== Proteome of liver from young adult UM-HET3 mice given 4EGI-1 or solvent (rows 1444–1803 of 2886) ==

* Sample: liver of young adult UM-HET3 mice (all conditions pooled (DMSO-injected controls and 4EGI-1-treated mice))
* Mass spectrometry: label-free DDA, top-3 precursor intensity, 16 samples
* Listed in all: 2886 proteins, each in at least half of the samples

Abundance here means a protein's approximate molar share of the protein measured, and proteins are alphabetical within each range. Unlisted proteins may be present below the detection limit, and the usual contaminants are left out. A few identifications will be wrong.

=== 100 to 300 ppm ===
gene	protein
Aacs	Acetoacetyl-CoA synthetase
Abca6	ATP-binding cassette sub-family A member 6
Abcc3	ATP-binding cassette sub-family C member 3
Abcd2	ATP-binding cassette sub-family D member 2
Abhd3	Phospholipase ABHD3
Acot1	Acyl-coenzyme A thioesterase 1
Acsm3	Acyl-coenzyme A synthetase ACSM3, mitochondrial
Ahsa1	Activator of 90 kDa heat shock protein ATPase homolog 1
Ap1m1	AP-1 complex subunit mu-1
Apcs	Serum amyloid P-component
Apob	Apolipoprotein B-100
Aprt	Adenine phosphoribosyltransferase
Arfgap3	ADP-ribosylation factor GTPase-activating protein 3
Arhgef12	Rho guanine nucleotide exchange factor 12
Aspg	60 kDa lysophospholipase
Bin1	Myc box-dependent-interacting protein 1
Casp8	Caspase-8
Cbx3	Chromobox protein homolog 3
Cds2	Phosphatidate cytidylyltransferase 2
Cdv3	Protein CDV3
Ciapin1	Anamorsin
Clic1	Chloride intracellular channel protein 1
Col14a1	Collagen alpha-1(XIV) chain
Cops8	COP9 signalosome complex subunit 8
Coro1c	Coronin-1C
Ctsf	Cathepsin F
Cyp3a13	Cytochrome P450 3A13
Cyp4a12b	Cytochrome P450 4A12B
Ddx6	Probable ATP-dependent RNA helicase DDX6
Dera	Deoxyribose-phosphate aldolase
Dglucy	D-glutamate cyclase, mitochondrial
Dnaja3	DnaJ homolog subfamily A member 3, mitochondrial
Dnajc11	DnaJ homolog subfamily C member 11
Eif2s2	Eukaryotic translation initiation factor 2 subunit 2
Ergic1	Endoplasmic reticulum-Golgi intermediate compartment protein 1
Erh	Enhancer of rudimentary homolog
Erlin2	Erlin-2
Ero1b	ERO1-like protein beta
Fetub	Fetuin-B
Fmo2	Dimethylaniline monooxygenase [N-oxide-forming] 2
Fuom	Fucose mutarotase
Gdi1	Rab GDP dissociation inhibitor alpha
Gfer	FAD-linked sulfhydryl oxidase ALR
Gnpda1	Glucosamine-6-phosphate deaminase 1
Gpam	Glycerol-3-phosphate acyltransferase 1, mitochondrial
Gstm6	Glutathione S-transferase Mu 6
Hars1	Histidine--tRNA ligase, cytoplasmic
Htatip2	Protein HTATIP2
Igtp	Immunity-related GTPase family M protein 3
Ilvbl	2-hydroxyacyl-CoA lyase 2
Impa1	Inositol monophosphatase 1
Itih1	Inter-alpha-trypsin inhibitor heavy chain H1
Kpna3	Importin subunit alpha-4
Kpnb1	Importin subunit beta-1
L3hypdh	Trans-L-3-hydroxyproline dehydratase
Mapk1	Mitogen-activated protein kinase 1
Mapre1	Microtubule-associated protein RP/EB family member 1
Memo1	Protein MEMO1
Mesd	LRP chaperone MESD
Mindy1	Ubiquitin carboxyl-terminal hydrolase MINDY-1
Mpi	Mannose-6-phosphate isomerase
Mrpl12	Large ribosomal subunit protein bL12m
Mrrf	Ribosome-recycling factor, mitochondrial
Nckap1	Nck-associated protein 1
Nfu1	NFU1 iron-sulfur cluster scaffold homolog, mitochondrial
Nnmt	Nicotinamide N-methyltransferase
Nutf2	Nuclear transport factor 2
Pabpn1	Polyadenylate-binding protein 2
Pacsin3	Protein kinase C and casein kinase II substrate protein 3
Paics	Bifunctional phosphoribosylaminoimidazole carboxylase/phosphoribosylaminoimidazole succinocarboxamide synthetase
Parp3	Protein mono-ADP-ribosyltransferase PARP3
Pcbd2	Pterin-4-alpha-carbinolamine dehydratase 2
Pcyt1a	Choline-phosphate cytidylyltransferase A
Pdcd4	Programmed cell death protein 4
Pef1	Peflin
Pex11a	Peroxisomal membrane protein 11A
Pfkl	ATP-dependent 6-phosphofructokinase, liver type
Pitpnb	Phosphatidylinositol transfer protein beta isoform
Prpsap1	Phosphoribosyl pyrophosphate synthase-associated protein 1
Psmb8	Proteasome subunit beta type-8
Psmd5	26S proteasome non-ATPase regulatory subunit 5
Psme2	Proteasome activator complex subunit 2
QNG1	Queuosine 5'-phosphate N-glycosylase/hydrolase
Rab5a	Ras-related protein Rab-5A
Rbbp9	Serine hydrolase RBBP9
Rbp4	Retinol-binding protein 4
Rtn4ip1	NAD(P)H oxidoreductase RTN4IP1, mitochondrial
Ruvbl1	RuvB-like 1
Sacm1l	Phosphatidylinositol-3-phosphatase SAC1
Samm50	Sorting and assembly machinery component 50 homolog
Sco2	Protein SCO2 homolog, mitochondrial
Scrn3	Secernin-3
Sec22b	Vesicle-trafficking protein SEC22b
Sfxn2	Sideroflexin-2
Sirt5	NAD-dependent protein deacylase sirtuin-5, mitochondrial
Skic3	Superkiller complex protein 3
Slc16a2	Monocarboxylate transporter 8
Slc25a45	Solute carrier family 25 member 45
Slc26a1	Sulfate anion transporter 1
Slc39a7	Zinc transporter SLC39A7
Slc67a1	Solute carrier family 22 member 18
Sntb1	Beta-1-syntrophin
Spcs2	Signal peptidase complex subunit 2
Sptbn2	Spectrin beta chain
Sqle	Squalene monooxygenase
Sri	Sorcin
Srp19	Signal recognition particle 19 kDa protein
Srp72	Signal recognition particle subunit SRP72
Ssbp1	Single-stranded DNA-binding protein, mitochondrial
Tbl2	Transducin beta-like protein 2
Tdo2	Tryptophan 2,3-dioxygenase
Thnsl2	Threonine synthase-like 2
Thrsp	Thyroid hormone-inducible hepatic protein
Timm13	Mitochondrial import inner membrane translocase subunit Tim13
Timm23	Mitochondrial import inner membrane translocase subunit Tim23
Tmem214	Transmembrane protein 214
Tomm40	Mitochondrial import receptor subunit TOM40 homolog
Tpm3-rs7	Tropomyosin 3, related sequence 7
Trmt112	Multifunctional methyltransferase subunit TRM112-like protein
Tspo	Translocator protein
Txndc12	Thioredoxin domain-containing protein 12
Uba5	Ubiquitin-like modifier-activating enzyme 5
Ubxn1	UBX domain-containing protein 1
Ufsp2	Ufm1-specific protease 2
Usp14	Ubiquitin carboxyl-terminal hydrolase 14
Vat1	Synaptic vesicle membrane protein VAT-1 homolog
Vwa5a	von Willebrand factor A domain-containing protein 5A
Wdr5	WD repeat-containing protein 5
Xpnpep1	Xaa-Pro aminopeptidase 1

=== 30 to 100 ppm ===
gene_name	protein
A1bg	Alpha-1B-glycoprotein
Abca8a	ABC-type organic anion transporter ABCA8A
Abcb7	Iron-sulfur clusters transporter ABCB7, mitochondrial
Abcc2	ATP-binding cassette sub-family C member 2
Abcc6	ATP-binding cassette sub-family C member 6
Abcf1	ATP-binding cassette sub-family F member 1
Acaca	Acetyl-CoA carboxylase 1
Acacb	Acetyl-CoA carboxylase 2
Acmsd	2-amino-3-carboxymuconate-6-semialdehyde decarboxylase
Acnat2	Acyl-coenzyme A amino acid N-acyltransferase 2
Acot7	Cytosolic acyl coenzyme A thioester hydrolase
Acp5	Tartrate-resistant acid phosphatase type 5
Acsf3	Malonate--CoA ligase ACSF3, mitochondrial
Actr1b	Beta-centractin
Adss1	Adenylosuccinate synthetase isozyme 1
Aldoa	Fructose-bisphosphate aldolase A
Aldoc	Fructose-bisphosphate aldolase C
Ambp	Protein AMBP
Anp32e	Acidic leucine-rich nuclear phosphoprotein 32 family member E
Anxa11	Annexin A11
Aox1	Aldehyde oxidase 1
Apoa4	Apolipoprotein A-IV
Arl6ip5	PRA1 family protein 3
Arpc4	Actin-related protein 2/3 complex subunit 4
Atl2	Atlastin-2
Atp1b3	Sodium/potassium-transporting ATPase subunit beta-3
Auh	Methylglutaconyl-CoA hydratase, mitochondrial
Aup1	Lipid droplet-regulating VLDL assembly factor AUP1
Bche	Cholinesterase
Blvra	Biliverdin reductase A
Btd	Biotinidase
C2cd2	C2 domain-containing protein 2
C4b	Complement C4-B
C4bpa	C4b-binding protein
C6	Complement component C6
Cacybp	Calcyclin-binding protein
Capn2	Calpain-2 catalytic subunit
Capns1	Calpain small subunit 1
Cd1d1	Antigen-presenting glycoprotein CD1d1
Cd302	CD302 antigen
Cfh	Complement factor H
Cfi	Complement factor I
Cgn	Cingulin
Cisd3	CDGSH iron-sulfur domain-containing protein 3, mitochondrial
Cmas	N-acylneuraminate cytidylyltransferase
Cnbp	CCHC-type zinc finger nucleic acid binding protein
Cops6	COP9 signalosome complex subunit 6
Coq6	Ubiquinone biosynthesis monooxygenase COQ6, mitochondrial
Coq7	NADPH-dependent 3-demethoxyubiquinone 3-hydroxylase, mitochondrial
Cr1l	Complement component receptor 1-like protein
Creld2	Protein disulfide isomerase Creld2
Csde1	Cold shock domain-containing protein E1
Csrp3	Cysteine and glycine-rich protein 3
Ctnnd1	Catenin delta-1
Cutc	Copper homeostasis protein cutC homolog
Cyp2b9	Cytochrome P450 2B9
Cyp2c23	Cytochrome P450 2C44
Cyp4f14	Leukotriene-B4 omega-hydroxylase 3
Cyp8b1	7-alpha-hydroxycholest-4-en-3-one 12-alpha-hydroxylase
D2hgdh	D-2-hydroxyglutarate dehydrogenase, mitochondrial
Dctn2	Dynactin subunit 2
Ddah2	Putative hydrolase DDAH2
Denr	Density-regulated protein
Dhrsx	Polyprenol dehydrogenase
Dhx9	ATP-dependent RNA helicase A
Dkc1	H/ACA ribonucleoprotein complex subunit DKC1
Dlg1	Disks large homolog 1
Dsc2	Desmocollin-2
Dtd2	D-aminoacyl-tRNA deacylase 2
Dync1h1	Cytoplasmic dynein 1 heavy chain 1
Dync1i2	Cytoplasmic dynein 1 intermediate chain 2
Eefsec	Selenocysteine-specific elongation factor
Eif3f	Eukaryotic translation initiation factor 3 subunit F
Elavl1	ELAV-like protein 1
Emc4	ER membrane protein complex subunit 4
Enpp1	Ectonucleotide pyrophosphatase/phosphodiesterase family member 1
Eps8l2	Epidermal growth factor receptor kinase substrate 8-like protein 2
Etnppl	Ethanolamine-phosphate phospho-lyase
Fam98a	Protein FAM98A
Fdft1	Squalene synthase
Flna	Filamin-A
Fndc3a	Fibronectin type-III domain-containing protein 3A
Fxn	Frataxin, mitochondrial
Gaa	Lysosomal alpha-glucosidase
Gale	UDP-glucose 4-epimerase
Gars1	Glycine--tRNA ligase
Gfm1	Elongation factor G, mitochondrial
Gfus	GDP-L-fucose synthase
Gltpd2	Glycolipid transfer protein domain-containing protein 2
Gmppb	Mannose-1-phosphate guanylyltransferase catalytic subunit beta
Gmps	GMP synthase [glutamine-hydrolyzing]
Gna11	Guanine nucleotide-binding protein subunit alpha-11
Gnai3	Guanine nucleotide-binding protein G(i) subunit alpha-3
Gnas	Guanine nucleotide-binding protein G(s) subunit alpha isoforms XLas
Gpx3	Glutathione peroxidase 3
Gsn	Gelsolin
Hao2	2-Hydroxyacid oxidase 2
Hnrnph1	Heterogeneous nuclear ribonucleoprotein H
Hnrnpul1	Heterogeneous nuclear ribonucleoprotein U-like protein 1
Hp1bp3	Heterochromatin protein 1-binding protein 3
Hpn	Serine protease hepsin
Hsph1	Heat shock protein 105 kDa
Iars1	Isoleucine--tRNA ligase, cytoplasmic
Ide	Insulin-degrading enzyme
Ido2	Indoleamine 2,3-dioxygenase 2
Ifi35	Interferon-induced 35 kDa protein homolog
Ifitm3	Interferon-induced transmembrane protein 3
Igha	Immunoglobulin heavy constant alpha
Ighg2b	Immunoglobulin heavy constant gamma 2B
Ilk	Scaffold protein ILK
Inhca	Inhibitor of carbonic anhydrase
Iscu	Iron-sulfur cluster assembly enzyme ISCU
Jup	Junction plakoglobin
Khdrbs1	KH domain-containing, RNA-binding, signal transduction-associated protein 1
Kpna1	Importin subunit alpha-5
Kpna4	Importin subunit alpha-3
L2hgdh	L-2-hydroxyglutarate dehydrogenase, mitochondrial
Lamtor5	Ragulator complex protein LAMTOR5
Lars1	Leucine--tRNA ligase, cytoplasmic
Ldah	Lipid droplet-associated hydrolase
Lima1	LIM domain and actin-binding protein 1
Lmnb1	Lamin-B1
Lmnb2	Lamin-B2
Lpp	Lipoma-preferred partner homolog
Lrpap1	Alpha-2-macroglobulin receptor-associated protein
Lyplal1	Lysophospholipase-like protein 1
Man2b1	Lysosomal alpha-mannosidase
Mcts1	Malignant T-cell-amplified sequence 1
Mdp1	Magnesium-dependent phosphatase 1
Metap1	Methionine aminopeptidase 1
Mrc1	Macrophage mannose receptor 1
Msn	Moesin
Mtnd4	NADH-ubiquinone oxidoreductase chain 4
Mvd	Diphosphomevalonate decarboxylase
Myo1b	Unconventional myosin-Ib
Nans	N-acetylneuraminate-9-phosphate synthase
Ndufb6	NADH dehydrogenase [ubiquinone] 1 beta subcomplex subunit 6
Ndufc2	NADH dehydrogenase [ubiquinone] 1 subunit C2
Nedd8	Ubiquitin-like protein NEDD8
Nfs1	Cysteine desulfurase
Nhp2	H/ACA ribonucleoprotein complex subunit 2
Nqo1	NAD(P)H dehydrogenase [quinone] 1
Nt5e	5'-nucleotidase
Opa1	Dynamin-like GTPase OPA1, mitochondrial
Opa3	Optic atrophy 3 protein homolog
Ostf1	Osteoclast-stimulating factor 1
P01878	Ig alpha chain C region
Pafah1b1	Platelet-activating factor acetylhydrolase IB subunit beta
Parp9	Protein mono-ADP-ribosyltransferase PARP9
Pctp	Phosphatidylcholine transfer protein
Pdap1	28 kDa heat- and acid-stable phosphoprotein
Pdhx	Pyruvate dehydrogenase protein X component, mitochondrial
Pex14	Peroxisomal membrane protein PEX14
Pex16	Peroxisomal membrane protein PEX16
Pex3	Peroxisomal biogenesis factor 3
Pfkfb1	6-phosphofructo-2-kinase/fructose-2,6-bisphosphatase 1
Pgm3	Phosphoacetylglucosamine mutase
Picalm	Phosphatidylinositol-binding clathrin assembly protein
Pir	Pirin
Pitpna	Phosphatidylinositol transfer protein alpha isoform
Pkm	Pyruvate kinase PKM
Plec	Plectin
Plxnb2	Plexin-B2
Pmpcb	Mitochondrial-processing peptidase subunit beta
Ppbp	Chemokine subfamily B Cys-X-Cys
Ppm1b	Protein phosphatase 1B
Preb	Guanine nucleotide-exchange factor SEC12
Prkab1	5'-AMP-activated protein kinase subunit beta-1
Prkar2a	cAMP-dependent protein kinase type II-alpha regulatory subunit
Prkra	Interferon-inducible double-stranded RNA-dependent protein kinase activator A
Psmd6	26S proteasome non-ATPase regulatory subunit 6
Psmd9	26S proteasome non-ATPase regulatory subunit 9
Ptbp3	Polypyrimidine tract-binding protein 3
Ptrh2	Peptidyl-tRNA hydrolase 2, mitochondrial
Purb	Transcriptional regulator protein Pur-beta
Pxmp2	Peroxisomal membrane protein 2
Pyroxd2	Pyridine nucleotide-disulfide oxidoreductase domain-containing protein 2
Q9CYS6	Uncharacterized protein C2orf72 homolog
Rad23a	UV excision repair protein RAD23 homolog A
Rbp1	Retinol-binding protein 1
Rfk	Riboflavin kinase
Rps27	Small ribosomal subunit protein eS27
S100a9	Protein S100-A9
Saa1	Serum amyloid A-1 protein
Sae1	SUMO-activating enzyme subunit 1
Safb	Scaffold attachment factor B1
Samhd1	Deoxynucleoside triphosphate triphosphohydrolase SAMHD1
Sbds	Ribosome maturation protein SBDS
Scpep1	Retinoid-inducible serine carboxypeptidase
Selenop	Selenoprotein P
Septin7	Septin-7
Septin9	Septin-9
Serpina1e	Alpha-1-antitrypsin 1-5
Serpina6	Corticosteroid-binding globulin
Sf3a3	Splicing factor 3A subunit 3
Sf3b4	Splicing factor 3B subunit 4
Sh3bgrl2	SH3 domain-binding glutamic acid-rich-like protein 2
Slc22a26	Solute carrier family 22 (organic cation transporter), member 26
Slc25a21	Mitochondrial 2-oxodicarboxylate carrier
Snap23	Synaptosomal-associated protein 23
Snx2	Sorting nexin-2
Snx5	Sorting nexin-5
Snx6	Sorting nexin-6
Snx9	Sorting nexin-9
Sptbn1	Spectrin beta chain, non-erythrocytic 1
Srp14	Signal recognition particle 14 kDa protein
Srpra	Signal recognition particle receptor subunit alpha
Ssb	Lupus La protein homolog
Stat3	Signal transducer and activator of transcription 3
Stx5	Syntaxin-5
Sult1b1	Sulfotransferase 1B1
Tbcel	Tubulin-specific chaperone cofactor E-like protein
Them4	Acyl-coenzyme A thioesterase THEM4
Tiprl	TIP41-like protein
Tm9sf2	Transmembrane 9 superfamily member 2
Tm9sf3	Transmembrane 9 superfamily member 3
Tmem30a	Cell cycle control protein 50A
Tmx1	Thioredoxin-related transmembrane protein 1
Tor1aip1	Torsin-1A-interacting protein 1
Tor1aip2	Torsin-1A-interacting protein 2
Tpd52l2	Tumor protein D54
Tpm3	Tropomyosin alpha-3 chain
Tpp2	Tripeptidyl-peptidase 2
Tra2b	Transformer-2 protein homolog beta
Tstd1	Thiosulfate sulfurtransferase (rhodanese)-like domain containing 1
Tymp	Thymidine phosphorylase
Ubap2l	Ubiquitin-associated protein 2-like
Ube2k	Ubiquitin-conjugating enzyme E2 K
Umps	Uridine 5'-monophosphate synthase
Upf1	Regulator of nonsense transcripts 1
Zmpste24	CAAX prenyl protease 1 homolog